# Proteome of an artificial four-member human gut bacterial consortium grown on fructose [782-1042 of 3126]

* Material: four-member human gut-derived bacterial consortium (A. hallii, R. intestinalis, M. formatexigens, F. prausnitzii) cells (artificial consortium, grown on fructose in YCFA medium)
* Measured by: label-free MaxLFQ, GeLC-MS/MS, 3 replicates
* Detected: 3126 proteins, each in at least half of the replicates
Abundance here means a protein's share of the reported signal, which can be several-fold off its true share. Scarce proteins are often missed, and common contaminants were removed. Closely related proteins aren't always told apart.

EET58206.1 (polyribonucleotide nucleotidyltransferase) from Marvinbryantia formatexigens: 180 ppm; WP_006858153.1 (phosphoribosylaminoimidazolesuccinocarboxamide synthase) from Roseburia intestinalis: 180 ppm; EET60113.1 (ribosomal protein L14) from Marvinbryantia formatexigens: 180 ppm; WP_035394396.1 (diaminopimelate decarboxylase) from Faecalibacterium prausnitzii: 180 ppm; CS1A02G228800.1: 180 ppm; WP_005932709.1 (hypothetical protein) from Faecalibacterium prausnitzii: 180 ppm; EET62363.1 (co-chaperonin GroES) from Marvinbryantia formatexigens: 180 ppm; EET60933.1 (aspartate-semialdehyde dehydrogenase) from Marvinbryantia formatexigens: 180 ppm; WP_006858323.1 (rod shape-determining protein) from Roseburia intestinalis: 180 ppm; WP_006856662.1 (NAD-dependent epimerase/dehydratase family protein): 170 ppm; WP_044999298.1 (chemotaxis protein) from Roseburia intestinalis: 170 ppm; EET58657.1 (NLPA lipoprotein) from Marvinbryantia formatexigens: 170 ppm; EET58195.1 (dihydrolipoamide acetyltransferase domain protein, partial) from Marvinbryantia formatexigens: 170 ppm; WP_006858552.1 (PFL family protein) from Roseburia intestinalis: 170 ppm; EET62834.1 (methylenetetrahydrofolate reductase (NAD(P)H)) from Marvinbryantia formatexigens: 170 ppm; WP_015559782.1 (GDP-L-fucose synthase) from Roseburia intestinalis: 170 ppm; WP_006856030.1 (DAK2 domain-containing protein) from Roseburia intestinalis: 170 ppm; WP_096240408.1 (molecular chaperone DnaK): 170 ppm; WP_035394461.1 (cell division protein SepF) from Faecalibacterium prausnitzii: 170 ppm; WP_005343674.1 (50S ribosomal protein L27): 170 ppm; WP_005931783.1 (putative lipase/acylhydrolase) from Faecalibacterium prausnitzii: 170 ppm; WP_005931904.1 (molybdopterin-binding protein) from Faecalibacterium prausnitzii: 170 ppm; WP_006855633.1 (beta-methylgalactoside transporter) from Roseburia intestinalis: 170 ppm; WP_005934856.1 (glycosyltransferase family 2 protein) from Faecalibacterium prausnitzii: 170 ppm; WP_005932760.1 (2Fe-2S iron-sulfur cluster binding domain-containing protein) from Faecalibacterium prausnitzii: 170 ppm; WP_005930991.1 (thymidine phosphorylase) from Faecalibacterium prausnitzii: 170 ppm.
EET61547.1 (AICARFT/IMPCHase bienzyme) from Marvinbryantia formatexigens: 170 ppm; WP_006857048.1 (ABC transporter ATP-binding protein): 170 ppm; EET61442.1 (ABC transporter, substrate-binding protein, family 5) from Marvinbryantia formatexigens: 170 ppm; WP_096239235.1 (FGGY-family carbohydrate kinase): 170 ppm; EET62078.1 (hypothetical protein BRYFOR_05741) from Marvinbryantia formatexigens: 170 ppm; WP_134523226.1 (alanine--tRNA ligase) from Roseburia intestinalis: 170 ppm; WP_006857483.1 (flagellar motor switch phosphatase FliY) from Roseburia intestinalis: 170 ppm; WP_005931966.1 (bifunctional 5,10-methylenetetrahydrofolate dehydrogenase/5,10-methenyltetrahydrofolate cyclohydrolase) from Faecalibacterium prausnitzii: 170 ppm; WP_005928686.1 (twin-arginine translocation signal domain-containing protein) from Faecalibacterium prausnitzii: 170 ppm; WP_005347514.1 (30S ribosomal protein S10): 170 ppm; EET60628.1 (formate/nitrite transporter) from Marvinbryantia formatexigens: 170 ppm; WP_006856423.1 (oleate hydratase) from Roseburia intestinalis: 170 ppm; WP_006856970.1 (FtsX-like permease family protein) from Roseburia intestinalis: 170 ppm; WP_044998450.1 (hydratase) from Roseburia intestinalis: 170 ppm; WP_005935175.1 (DegV family protein) from Faecalibacterium prausnitzii: 170 ppm; WP_096239902.1 (elongation factor Ts): 170 ppm; WP_005933369.1 (alpha-hydroxy-acid oxidizing protein) from Faecalibacterium prausnitzii: 170 ppm; WP_035394034.1 (rRNA pseudouridine synthase) from Faecalibacterium prausnitzii: 170 ppm; WP_005922674.1 (hypothetical protein) from Faecalibacterium prausnitzii: 170 ppm; WP_005936545.1 (hypothetical protein) from Faecalibacterium prausnitzii: 170 ppm; EET62599.1 (ATP synthase F1, beta subunit) from Marvinbryantia formatexigens: 170 ppm; WP_005934712.1 (tRNA (guanosine(46)-N7)-methyltransferase TrmB) from Faecalibacterium prausnitzii: 170 ppm; WP_005934863.1 (energy-coupling factor transporter ATPase) from Faecalibacterium prausnitzii: 170 ppm; WP_005934901.1 (preprotein translocase subunit SecY) from Faecalibacterium prausnitzii: 170 ppm; WP_006858060.1 (translation initiation factor IF-2) from Roseburia intestinalis: 170 ppm; WP_035395062.1 (metal-dependent transcriptional regulator) from Faecalibacterium prausnitzii: 170 ppm.
WP_044999151.1 (carbon starvation protein A) from Roseburia intestinalis: 170 ppm; WP_035393587.1 (molecular chaperone HtpG) from Faecalibacterium prausnitzii: 170 ppm; WP_005934899.1 (type I methionyl aminopeptidase) from Faecalibacterium prausnitzii: 160 ppm; WP_005929169.1 (16S rRNA (guanine(527)-N(7))-methyltransferase RsmG) from Faecalibacterium prausnitzii: 160 ppm; WP_005930117.1 (Cof-type HAD-IIB family hydrolase) from Faecalibacterium prausnitzii: 160 ppm; WP_005930096.1 (hypothetical protein) from Faecalibacterium prausnitzii: 160 ppm; WP_006856402.1 (D-alanine--D-alanine ligase) from Roseburia intestinalis: 160 ppm; WP_006855194.1 (CdaR family transcriptional regulator): 160 ppm; WP_006858927.1 (translation initiation factor IF-3) from Roseburia intestinalis: 160 ppm; WP_006855917.1 (DJ-1/PfpI family protein) from Roseburia intestinalis: 160 ppm; WP_006856943.1 (serine hydrolase) from Roseburia intestinalis: 160 ppm; WP_022112858.1 (ribonuclease Y): 160 ppm; WP_006857823.1 (co-chaperone GroES): 160 ppm; WP_005930233.1 (membrane dipeptidase) from Faecalibacterium prausnitzii: 160 ppm; WP_006855400.1 (threonine--tRNA ligase) from Roseburia intestinalis: 160 ppm; WP_005930131.1 (SPFH domain-containing protein) from Faecalibacterium prausnitzii: 160 ppm; EET60072.1 (UDP-glucose 4-epimerase) from Marvinbryantia formatexigens: 160 ppm; WP_006855399.1 (methyl-accepting chemotaxis protein) from Roseburia intestinalis: 160 ppm; WP_134523456.1 (choloylglycine hydrolase family protein) from Roseburia intestinalis: 160 ppm; WP_035393685.1 (D-alanine--D-alanine ligase) from Faecalibacterium prausnitzii: 160 ppm; WP_005347529.1 (30S ribosomal protein S19): 160 ppm; WP_005932193.1 (phosphoribosylformylglycinamidine cyclo-ligase) from Faecalibacterium prausnitzii: 160 ppm; WP_005929049.1 (16S rRNA (cytidine(1402)-2'-O)-methyltransferase) from Faecalibacterium prausnitzii: 160 ppm; WP_035393488.1 (thioredoxin, partial) from Faecalibacterium prausnitzii: 160 ppm; WP_005932740.1 (pantetheine-phosphate adenylyltransferase) from Faecalibacterium prausnitzii: 160 ppm; WP_006857776.1 (ATP synthase F0 subunit C): 160 ppm.
WP_015559611.1 (radical SAM protein) from Roseburia intestinalis: 160 ppm; WP_044998777.1 (DegV family protein) from Roseburia intestinalis: 160 ppm; WP_021907265.1 (aspartate-semialdehyde dehydrogenase): 160 ppm; WP_099357184.1 (tRNA preQ1(34) S-adenosylmethionine ribosyltransferase-isomerase QueA) from Faecalibacterium prausnitzii: 160 ppm; WP_005932687.1 (guanylate kinase) from Faecalibacterium prausnitzii: 160 ppm; WP_096239200.1 (cysteine synthase A): 160 ppm, found in 2 of 3; WP_035394061.1 (sulfurtransferase-like selenium metabolism protein YedF) from Faecalibacterium prausnitzii: 160 ppm; WP_005932970.1 (polyamine aminopropyltransferase) from Faecalibacterium prausnitzii: 160 ppm; WP_005936196.1 (transporter substrate-binding domain-containing protein) from Faecalibacterium prausnitzii: 160 ppm; WP_006856418.1 (carbohydrate ABC transporter substrate-binding protein) from Roseburia intestinalis: 160 ppm; WP_097786443.1 (2-C-methyl-D-erythritol 2,4-cyclodiphosphate synthase) from Faecalibacterium prausnitzii: 160 ppm; WP_006856056.1 (DNA-directed RNA polymerase subunit omega) from Roseburia intestinalis: 160 ppm; WP_006857018.1 (saccharopine dehydrogenase family protein) from Roseburia intestinalis: 160 ppm; WP_035394393.1 (di-trans,poly-cis-decaprenylcistransferase) from Faecalibacterium prausnitzii: 160 ppm; WP_005934580.1 (O-acetylhomoserine aminocarboxypropyltransferase/cysteine synthase) from Faecalibacterium prausnitzii: 160 ppm; WP_006856722.1 (ABC transporter substrate-binding protein) from Roseburia intestinalis: 160 ppm; WP_134523062.1 (isoleucine--tRNA ligase) from Roseburia intestinalis: 160 ppm; EET60118.1 (ribosomal protein L6) from Marvinbryantia formatexigens: 160 ppm; WP_006858709.1 (cytidylate kinase) from Roseburia intestinalis: 160 ppm; EET58969.1 (ribosomal protein S7) from Marvinbryantia formatexigens: 150 ppm; WP_006858200.1 (tetratricopeptide repeat protein) from Roseburia intestinalis: 150 ppm; WP_006855933.1 (ABC transporter substrate-binding protein) from Roseburia intestinalis: 150 ppm; WP_006857482.1 (response regulator) from Roseburia intestinalis: 150 ppm; WP_006856246.1 (toxic anion resistance protein) from Roseburia intestinalis: 150 ppm; WP_098924759.1 (ABC transporter permease) from Faecalibacterium prausnitzii: 150 ppm; WP_005346250.1 (30S ribosomal protein S21): 150 ppm.
WP_005935149.1 (FMN-binding protein) from Faecalibacterium prausnitzii: 150 ppm; WP_006858332.1 (YggS family pyridoxal phosphate-dependent enzyme) from Roseburia intestinalis: 150 ppm; WP_005934198.1 (arginine repressor ArgR) from Faecalibacterium prausnitzii: 150 ppm; WP_005930392.1 (PTS transporter subunit EIIA) from Faecalibacterium prausnitzii: 150 ppm; WP_006859059.1 (substrate-binding domain-containing protein) from Roseburia intestinalis: 150 ppm; EET58803.1 (ribosome recycling factor) from Marvinbryantia formatexigens: 150 ppm; WP_005931366.1 (ABC transporter substrate-binding protein) from Faecalibacterium prausnitzii: 150 ppm; WP_099357325.1 (sodium ion-translocating decarboxylase subunit beta) from Faecalibacterium prausnitzii: 150 ppm; WP_006858989.1 (SufD family Fe-S cluster assembly protein) from Roseburia intestinalis: 150 ppm; WP_022112969.1 (ribosome assembly RNA-binding protein YhbY) from Roseburia intestinalis: 150 ppm; WP_005933001.1 (hypothetical protein) from Faecalibacterium prausnitzii: 150 ppm; WP_006857934.1 (S-ribosylhomocysteine lyase) from Roseburia intestinalis: 150 ppm; WP_021907072.1 (aldehyde dehydrogenase EutE): 150 ppm; WP_035393994.1 (adenylosuccinate lyase) from Faecalibacterium prausnitzii: 150 ppm; WP_035393763.1 (hypothetical protein) from Faecalibacterium prausnitzii: 150 ppm; WP_006856672.1 (fibronectin type III domain protein) from Roseburia intestinalis: 150 ppm; WP_006857779.1 (fibronectin type III domain-containing protein) from Roseburia intestinalis: 150 ppm; WP_015520616.1 (3-deoxy-7-phosphoheptulonate synthase) from Roseburia intestinalis: 150 ppm; WP_006856486.1 (asparagine--tRNA ligase) from Roseburia intestinalis: 150 ppm; WP_096239028.1 (pyruvate:ferredoxin (flavodoxin) oxidoreductase) from Anaerobutyricum hallii: 150 ppm; EET60119.1 (ribosomal protein L18) from Marvinbryantia formatexigens: 150 ppm; WP_006855395.1 (LCP family protein) from Roseburia intestinalis: 150 ppm; WP_006858982.1 (NAD(P)/FAD-dependent oxidoreductase) from Roseburia intestinalis: 150 ppm; WP_006859480.1 (methyltransferase domain-containing protein): 150 ppm; WP_147585142.1 (aspartate kinase) from Faecalibacterium prausnitzii: 150 ppm; WP_006856661.1 (polysaccharide pyruvyl transferase family protein): 150 ppm.
WP_005934618.1 (TIGR01440 family protein) from Faecalibacterium prausnitzii: 150 ppm; WP_035393223.1 (L-serine ammonia-lyase, iron-sulfur-dependent, subunit alpha) from Faecalibacterium prausnitzii: 150 ppm; EET58896.1 (R3H domain protein) from Marvinbryantia formatexigens: 150 ppm; WP_006855638.1 (phosphoribosylamine--glycine ligase) from Roseburia intestinalis: 150 ppm; WP_035394227.1 (YicC family protein) from Faecalibacterium prausnitzii: 150 ppm; WP_005933440.1 (MBL fold metallo-hydrolase) from Faecalibacterium prausnitzii: 150 ppm; WP_006855346.1 (D-2-hydroxyacid dehydrogenase) from Roseburia intestinalis: 150 ppm; EET59782.1 (diaminopimelate dehydrogenase) from Marvinbryantia formatexigens: 150 ppm; WP_006857771.1 (F0F1 ATP synthase subunit beta): 150 ppm; WP_005936542.1 (valine--tRNA ligase) from Faecalibacterium prausnitzii: 150 ppm; WP_005934719.1 (RpiB/LacA/LacB family sugar-phosphate isomerase) from Faecalibacterium prausnitzii: 150 ppm; WP_096241301.1 (diol dehydratase small subunit) from Anaerobutyricum hallii: 150 ppm; WP_035393344.1 (twin-arginine translocation signal domain-containing protein) from Faecalibacterium prausnitzii: 150 ppm, found in 2 of 3; WP_006856663.1 (2-C-methyl-D-erythritol 4-phosphate cytidylyltransferase): 150 ppm; WP_006858773.1 (UDP-N-acetylglucosamine pyrophosphorylase) from Roseburia intestinalis: 150 ppm; WP_005935200.1 (folate family ECF transporter S component) from Faecalibacterium prausnitzii: 150 ppm, found in 2 of 3; WP_005934709.1 (4-alpha-glucanotransferase) from Faecalibacterium prausnitzii: 150 ppm; WP_044998981.1 (translational GTPase TypA) from Roseburia intestinalis: 150 ppm; WP_006855296.1 (ketoacyl-ACP synthase III) from Roseburia intestinalis: 150 ppm; WP_006858156.1 (phosphoribosylformylglycinamidine synthase) from Roseburia intestinalis: 140 ppm; WP_015520186.1 (dihydroxy-acid dehydratase): 140 ppm; EET61546.1 (IMP cyclohydrolase-like protein) from Marvinbryantia formatexigens: 140 ppm; WP_005936154.1 (FAD-dependent thymidylate synthase) from Faecalibacterium prausnitzii: 140 ppm; WP_005930172.1 (hypothetical protein) from Faecalibacterium prausnitzii: 140 ppm; WP_005935024.1 (hypothetical protein) from Faecalibacterium prausnitzii: 140 ppm; WP_006856503.1 (glycogen/starch/alpha-glucan phosphorylase) from Roseburia intestinalis: 140 ppm.
WP_134523385.1 (ABC transporter substrate-binding protein) from Roseburia intestinalis: 140 ppm; EET61949.1 (ribosomal protein S2) from Marvinbryantia formatexigens: 140 ppm; WP_005931839.1 (hypothetical protein) from Faecalibacterium prausnitzii: 140 ppm; EET58419.1 (Transketolase, thiamine diphosphate binding domain protein) from Marvinbryantia formatexigens: 140 ppm; WP_005932693.1 (peptide deformylase) from Faecalibacterium prausnitzii: 140 ppm; WP_005932883.1 (signal recognition particle-docking protein FtsY) from Faecalibacterium prausnitzii: 140 ppm; WP_082241365.1 (motility protein A) from Roseburia intestinalis: 140 ppm; WP_005934834.1 (carbohydrate ABC transporter permease) from Faecalibacterium prausnitzii: 140 ppm; WP_006856709.1 (preprotein translocase subunit SecA) from Roseburia intestinalis: 140 ppm; WP_005929115.1 (DNA topoisomerase (ATP-hydrolyzing) subunit B) from Faecalibacterium prausnitzii: 140 ppm; WP_035393208.1 (acetylornithine/succinylornithine family transaminase) from Faecalibacterium prausnitzii: 140 ppm; WP_005345699.1 (50S ribosomal protein L11): 140 ppm; WP_015521135.1 (ABC transporter ATP-binding protein) from Roseburia intestinalis: 140 ppm; WP_035394994.1 (hypothetical protein) from Faecalibacterium prausnitzii: 140 ppm; EET59925.1 (rubredoxin) from Marvinbryantia formatexigens: 140 ppm; CS1D02G070400.1.cds1: 140 ppm; WP_005934826.1 (NAD(P)/FAD-dependent oxidoreductase) from Faecalibacterium prausnitzii: 140 ppm; WP_006857498.1 (flagellar motor switch protein FliG) from Roseburia intestinalis: 140 ppm; WP_021908291.1 (50S ribosomal protein L19): 140 ppm; WP_006855264.1 (F0F1 ATP synthase subunit B) from Roseburia intestinalis: 140 ppm; EET61676.1 (carbon-monoxide dehydrogenase, catalytic subunit) from Marvinbryantia formatexigens: 140 ppm; EET61667.1 (Formiminotransferase-cyclodeaminase) from Marvinbryantia formatexigens: 140 ppm; WP_005349454.1 (glucose-1-phosphate adenylyltransferase) from Anaerobutyricum hallii: 140 ppm; WP_006855887.1 (transcriptional regulator) from Roseburia intestinalis: 140 ppm; WP_006857773.1 (F0F1 ATP synthase subunit alpha): 140 ppm; WP_005930273.1 (ATP synthase F1 subunit delta) from Faecalibacterium prausnitzii: 140 ppm.
WP_096241128.1 (50S ribosomal protein L3): 140 ppm, found in 2 of 3; WP_006855810.1 (dihydroorotase) from Roseburia intestinalis: 140 ppm; WP_006856483.1 (aldose 1-epimerase family protein): 140 ppm; WP_005934643.1 (twin-arginine translocase TatA/TatE family subunit) from Faecalibacterium prausnitzii: 140 ppm; WP_006855174.1 (phosphohydrolase) from Roseburia intestinalis: 130 ppm; WP_005933947.1 from Faecalibacterium prausnitzii: 130 ppm; WP_006858190.1 (Hsp20/alpha crystallin family protein): 130 ppm; WP_005934447.1 (GntR family transcriptional regulator) from Faecalibacterium prausnitzii: 130 ppm; WP_134523298.1 (sodium ion-translocating decarboxylase subunit beta) from Roseburia intestinalis: 130 ppm; WP_035394114.1 (QueT transporter family protein) from Faecalibacterium prausnitzii: 130 ppm; WP_005933138.1 (30S ribosomal protein S15): 130 ppm; WP_015559543.1 (dTDP-4-dehydrorhamnose reductase) from Roseburia intestinalis: 130 ppm; WP_005934864.1 (energy-coupling factor transporter ATPase) from Faecalibacterium prausnitzii: 130 ppm; WP_006855911.1 (DUF3048 domain-containing protein) from Roseburia intestinalis: 130 ppm; WP_005931050.1 (pyruvate kinase) from Faecalibacterium prausnitzii: 130 ppm; WP_015521164.1 (nucleotide sugar dehydrogenase) from Roseburia intestinalis: 130 ppm; WP_044999472.1 (UDPGP type 1 family protein) from Roseburia intestinalis: 130 ppm; WP_005931873.1 (hypothetical protein) from Faecalibacterium prausnitzii: 130 ppm; WP_006859076.1 (ribosome biogenesis GTPase Der) from Roseburia intestinalis: 130 ppm; WP_005347536.1 (30S ribosomal protein S17) from Anaerobutyricum hallii: 130 ppm; EET59189.1 (4Fe-4S binding domain protein) from Marvinbryantia formatexigens: 130 ppm; WP_015559928.1 (amino acid ABC transporter ATP-binding protein) from Roseburia intestinalis: 130 ppm; WP_006857643.1 (SH3 domain-containing protein) from Roseburia intestinalis: 130 ppm; WP_006856710.1 (TIGR03905 family TSCPD domain-containing protein) from Roseburia intestinalis: 130 ppm; WP_006856410.1 (GatB/YqeY domain-containing protein): 130 ppm; WP_005932816.1 (ABC transporter ATP-binding protein) from Faecalibacterium prausnitzii: 130 ppm.
WP_021907702.1 (Fe-S cluster assembly scaffold protein NifU): 130 ppm; WP_035394158.1 (glycosidase) from Faecalibacterium prausnitzii: 130 ppm; WP_005929139.1 (chromosomal replication initiator protein DnaA): 130 ppm; WP_005344625.1 (30S ribosomal protein S4): 130 ppm; EET61610.1 (ferredoxin--NADP+ reductase, subunit alpha) from Marvinbryantia formatexigens: 130 ppm; WP_005931188.1 (preprotein translocase subunit SecE) from Faecalibacterium prausnitzii: 130 ppm, found in 2 of 3; WP_006857665.1 (thiazole synthase) from Roseburia intestinalis: 130 ppm; WP_006856981.1 (chorismate synthase) from Roseburia intestinalis: 130 ppm; WP_005932279.1 (aldose 1-epimerase family protein) from Faecalibacterium prausnitzii: 130 ppm; WP_005934209.1 (4-hydroxy-tetrahydrodipicolinate reductase) from Faecalibacterium prausnitzii: 130 ppm; WP_006859631.1 (methylenetetrahydrofolate reductase): 130 ppm; WP_005934249.1 (sugar phosphate isomerase/epimerase) from Faecalibacterium prausnitzii: 130 ppm; WP_005922670.1 (hypothetical protein) from Faecalibacterium prausnitzii: 130 ppm; EET61188.1 (phosphoribosylaminoimidazolesuccinocarboxamide synthase) from Marvinbryantia formatexigens: 130 ppm; WP_006855809.1 (dihydroorotate dehydrogenase electron transfer subunit) from Roseburia intestinalis: 130 ppm; WP_006858125.1 (DUF4867 family protein) from Roseburia intestinalis: 130 ppm; WP_096240281.1 (cysteine synthase A): 130 ppm; WP_005934810.1 (DNA-3-methyladenine glycosylase I) from Faecalibacterium prausnitzii: 130 ppm; EET61221.1 (ABC transporter, solute-binding protein) from Marvinbryantia formatexigens: 130 ppm; WP_006856425.1 (shikimate dehydrogenase) from Roseburia intestinalis: 130 ppm; WP_005928410.1 (PDZ domain-containing protein) from Faecalibacterium prausnitzii: 130 ppm; WP_006858278.1 (carbohydrate ABC transporter permease, partial) from Roseburia intestinalis: 130 ppm; WP_006859074.1 (deoxyuridine 5'-triphosphate nucleotidohydrolase yncF) from Roseburia intestinalis: 130 ppm; WP_006858975.1 (hypothetical protein) from Roseburia intestinalis: 130 ppm; WP_005934928.1 (KH domain-containing protein): 130 ppm; WP_035393566.1 (DeoR/GlpR transcriptional regulator) from Faecalibacterium prausnitzii: 130 ppm.
WP_006857008.1 (nucleotide exchange factor GrpE) from Roseburia intestinalis: 130 ppm; WP_005934221.1 (tRNA guanosine(34) transglycosylase Tgt) from Faecalibacterium prausnitzii: 130 ppm; CS2D02G584400.2: 130 ppm; WP_006858828.1 (anaerobic ribonucleoside-triphosphate reductase) from Roseburia intestinalis: 120 ppm; WP_006855265.1 (ATP synthase F1 subunit delta) from Roseburia intestinalis: 120 ppm; WP_006856637.1 (CDP-glucose 4,6-dehydratase) from Roseburia intestinalis: 120 ppm; WP_035394473.1 (alpha-glucosidase) from Faecalibacterium prausnitzii: 120 ppm; WP_035394619.1 (lysozyme M1 (1,4-beta-N-acetylmuramidase)) from Faecalibacterium prausnitzii: 120 ppm; WP_006855506.1 (bifunctional 4-hydroxy-2-oxoglutarate aldolase/2-dehydro-3-deoxy-phosphogluconate aldolase) from Roseburia intestinalis: 120 ppm; WP_005930078.1 (16S rRNA (guanine(966)-N(2))-methyltransferase RsmD) from Faecalibacterium prausnitzii: 120 ppm; EET59545.1 (B12 binding domain protein) from Marvinbryantia formatexigens: 120 ppm; WP_006857197.1 (Fe-S cluster assembly scaffold protein NifU) from Roseburia intestinalis: 120 ppm; WP_005934912.1 (50S ribosomal protein L29) from Faecalibacterium prausnitzii: 120 ppm; WP_006856690.1 (glucose-1-phosphate thymidylyltransferase RfbA) from Roseburia intestinalis: 120 ppm; WP_006855254.1 (galactose mutarotase) from Roseburia intestinalis: 120 ppm; WP_005929155.1 (YidC/Oxa1 family membrane protein insertase) from Faecalibacterium prausnitzii: 120 ppm; EET58569.1 (ABC transporter, substrate-binding protein, family 3) from Marvinbryantia formatexigens: 120 ppm; WP_096239083.1 (class II fructose-1,6-bisphosphate aldolase) from Anaerobutyricum hallii: 120 ppm, found in 2 of 3; WP_099357235.1 (pyridoxamine kinase) from Faecalibacterium prausnitzii: 120 ppm; WP_005932123.1 (glutamine--fructose-6-phosphate transaminase (isomerizing)) from Faecalibacterium prausnitzii: 120 ppm; EET59382.1 (aldose 1-epimerase) from Marvinbryantia formatexigens: 120 ppm; WP_005930969.1 (phenylalanine--tRNA ligase subunit beta) from Faecalibacterium prausnitzii: 120 ppm; WP_021908065.1 (30S ribosomal protein S13): 120 ppm; WP_099357203.1 (penicillin-binding protein) from Faecalibacterium prausnitzii: 120 ppm; WP_006856006.1 (sporulation protein YtfJ) from Roseburia intestinalis: 120 ppm; WP_006856009.1 (5-dehydro-4-deoxy-D-glucuronate isomerase) from Roseburia intestinalis: 120 ppm.
WP_006858169.1 (alanine--glyoxylate aminotransferase family protein) from Roseburia intestinalis: 120 ppm.